Title: Mus musculus Myeloid/lymphoid or mixed-lineage leukemia; translocated to, 6 (Mllt6)

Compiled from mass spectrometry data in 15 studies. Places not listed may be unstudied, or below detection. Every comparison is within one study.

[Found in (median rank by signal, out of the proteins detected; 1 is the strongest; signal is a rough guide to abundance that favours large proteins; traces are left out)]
induced regulatory T cells  #2600 of 3800 (1 study)
CD8+ T cells  #4000 of 6800 (2 studies, 3800 to 4200)
CD4+ T cells  #4500 of 7200 (2 studies, 3800 to 5100)
hepatoma cells  #5400 of 8600 (1 study)
glomeruli  #5900 of 9700 (1 study)

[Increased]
primary B cells from mouse lymph nodes, activated in culture | rapamycin vs no rapamycin, both with anti-IgM + anti-CD40 + IL-4 | 2.1-fold (n=3)
primary B cells from mouse lymph nodes | MYCi361 vs untreated, both activated | 1.7-fold (n=3)
bone marrow-derived macrophages differentiated in vitro with M-CSF from C57BL/6J mice | LPS (10 ng/ml, 24 h) vs untreated | 1.9-fold (n=4)
immortalized adult-derived mouse microglial (IMG) cells | LPS (24 h) vs untreated, in wild type cells | 1.8-fold (n=3)
spleen of C57BL/6J mice | 4 weeks vs 1 week of age | 3.9-fold (n=10)
spleen of C57BL/6J mice | 8 weeks vs 4 weeks of age | 1.6-fold (n=10)

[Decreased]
primary B cells from mouse lymph nodes | activated vs naive | 2-fold (n=3)
B cells purified from lymph nodes of adult C57BL/6 mice | anti-CD40 (40 h) vs naive | 1.6-fold (n=3)
B cells purified from lymph nodes of adult C57BL/6 mice | anti-IgM (40 h) vs naive | 2.2-fold (n=3)
B cells purified from lymph nodes of adult C57BL/6 mice | anti-IgM + anti-CD40 (40 h) vs naive | 2.1-fold (n=3)
B cells purified from lymph nodes of adult C57BL/6 mice | anti-IgM + anti-CD40 + IL-4 (40 h) vs naive | 1.7-fold (n=3)
primary CD4+ T cells from mice transduced with an empty vector | CD3/CD28 activation for 48 h vs non-stimulated, empty vector | 1.5-fold (n=4)
CD8+ T cells from wild-type mice | CD3/CD28 stimulation for 48 h vs not stimulated, Foxk1 knockout | 2.4-fold (n=4)
kidney of C57BL/6J mice | 4 weeks vs 1 week of age | 1.5-fold (n=10)

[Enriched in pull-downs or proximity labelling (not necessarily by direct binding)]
streptavidin pull-downs of nuclear lysates from mouse embryonic stem cells expressing BASU-tagged constructs | TAF3 reader-BASU pull-down vs nuclear BASU alone | quantified only in TAF3 reader (n=4)

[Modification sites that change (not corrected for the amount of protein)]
S233 phosphorylation (B1AR09): mouse Ba/F3 pro-B cells expressing JAK2 | JAK2 V617F vs wild-type JAK2, both untreated | 2.2-fold lower (n=4)
S235 phosphorylation (B1AR09): mouse Ba/F3 pro-B cells expressing JAK2 | JAK2 V617F vs wild-type JAK2, both untreated | 1.6-fold lower (n=4)
S276 phosphorylation (B1AR09): mouse Ba/F3 pro-B cells expressing JAK2 | EPO vs untreated, wild-type JAK2 | quantified only in WT EPO (n=4)
S336 phosphorylation (B1AR09): mouse Ba/F3 pro-B cells expressing JAK2 | JAK2 V617F vs wild-type JAK2, both untreated | quantified only in V617F untreated (n=4)
S336 phosphorylation (B1AR09): mouse Ba/F3 pro-B cells expressing JAK2 | ruxolitinib and EPO vs EPO alone, wild-type JAK2 | quantified only in WT RUX+EPO (n=4)
S340 phosphorylation (B1AR09): mouse Ba/F3 pro-B cells expressing JAK2 | ruxolitinib and EPO vs EPO alone, wild-type JAK2 | quantified only in WT RUX+EPO (n=4)
S370 phosphorylation (B1AR09): mouse Ba/F3 pro-B cells expressing JAK2 | JAK2 V617F vs wild-type JAK2, both untreated | 1.9-fold lower (n=4)
S370 phosphorylation (B1AR09): mouse embryonic stem cells (E14TG2a) differentiated towards epiblast-like cells | 72 h of epiblast-like cell induction vs untreated | 3.1-fold lower (n=4)
S411 phosphorylation (B1AR09): mouse Ba/F3 pro-B cells expressing JAK2 | JAK2 V617F vs wild-type JAK2, both untreated | quantified only in WT untreated (n=4)
S411 phosphorylation (B1AR09): mouse Ba/F3 pro-B cells expressing JAK2 | EPO vs untreated, wild-type JAK2 | 2.1-fold lower (n=4)
S411 phosphorylation (B1AR09): mouse Ba/F3 pro-B cells expressing JAK2 | ruxolitinib and EPO vs EPO alone, wild-type JAK2 | quantified only in WT EPO (n=4)